VIT_01s0011g05860 – aspartate-semialdehyde dehydrogenase, Vitis vinifera [F6HFC9]

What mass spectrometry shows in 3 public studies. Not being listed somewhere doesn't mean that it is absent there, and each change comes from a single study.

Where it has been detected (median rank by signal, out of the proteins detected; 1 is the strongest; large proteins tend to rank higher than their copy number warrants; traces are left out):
  leaf: #310 of 2900 (1 study)
  leaf (Vitis vinifera with Grapevine red blotch virus): #320 of 3000 (1 study)
  young leaf (Vitis vinifera with Grapevine red blotch virus): #300 of 2400 (1 study)
  young leaf: #320 of 2400 (1 study)
  leaf petiole (Vitis vinifera with Grapevine red blotch virus): #530 of 4000 (1 study)
  leaf petiole: #660 of 3900 (1 study)
  berry mesocarp: #690 of 1400 (1 study)
  berry skin: #620 of 1000 (1 study)
  berry skin (Vitis vinifera with Vitis berlandieri with Vitis riparia): #680 of 1000 (1 study)

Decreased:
  post-veraison vs pre-veraison [berry mesocarp of Niagara Rosada grapevine]: 1.7-fold (n=3)